Dmel\CG17272 (Myosin-2 essential light chain), Drosophila melanogaster [Q9VDI3]

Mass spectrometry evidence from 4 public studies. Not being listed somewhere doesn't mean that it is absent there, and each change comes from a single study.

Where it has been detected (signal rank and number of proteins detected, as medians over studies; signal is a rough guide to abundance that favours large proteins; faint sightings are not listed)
- midgut [#1500 of 2400 (1 study)]
- prepupa [#4700 of 6900 (1 study)]

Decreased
- P. entomophila infection (6 h) vs uninfected [dissected guts of adult male Drosophila melanogaster]: 1.7x (n=5)
- P. entomophila infection (16 h) vs uninfected [dissected guts of adult female Drosophila melanogaster]: 1.9x (n=5)

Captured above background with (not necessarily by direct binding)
- Myc::Ecd del34 pull-down vs mock [anti-Myc immunoprecipitates from Drosophila melanogaster S2 cells]: 4.3x (n=4)